PfCSS-HA pull-down from DSP-crosslinked Plasmodium falciparum 3D7 schizonts

PfCSS (cysteine-rich small secreted protein) and PfPTRAMP (thrombospondin-related apical merozoite protein) are Plasmodium falciparum merozoite proteins needed for red blood cell invasion. HA-tagged PfCSS was immunoprecipitated with anti-HA beads from saponin-released schizonts that had been crosslinked with DSP. Crosslinked untagged 3D7 parasites served as the control.

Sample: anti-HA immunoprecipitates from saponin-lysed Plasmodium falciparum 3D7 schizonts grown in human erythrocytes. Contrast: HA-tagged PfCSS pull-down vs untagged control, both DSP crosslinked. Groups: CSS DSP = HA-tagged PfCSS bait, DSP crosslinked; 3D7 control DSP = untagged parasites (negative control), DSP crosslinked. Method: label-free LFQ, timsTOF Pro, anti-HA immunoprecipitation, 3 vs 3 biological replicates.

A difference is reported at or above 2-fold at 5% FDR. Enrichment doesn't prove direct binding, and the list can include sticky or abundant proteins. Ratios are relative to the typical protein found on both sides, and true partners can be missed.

Of 100 proteins compared, 3 were enriched.

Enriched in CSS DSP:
Gene,Accession,Description,Fold,Replicates agreeing,q
PFA_0620c,Q9U0N1,Glutamic acid-rich protein GARP,3.5×,3/3,0.04

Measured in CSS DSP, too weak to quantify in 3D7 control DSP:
Gene,Accession,Protein name,Replicates detected
PF14_0044,Q8IM47,"Cysteine-rich small secreted protein CSS, putative",3/3
PFL0870w,Q8I5M8,Thrombospondin-related apical membrane protein,3/3

PfPTRAMP is detected only alongside the PfCSS bait, in line with the two proteins forming a disulfide-linked heterodimer. The glutamic acid-rich protein GARP is modestly raised, but it is not a known partner of this complex.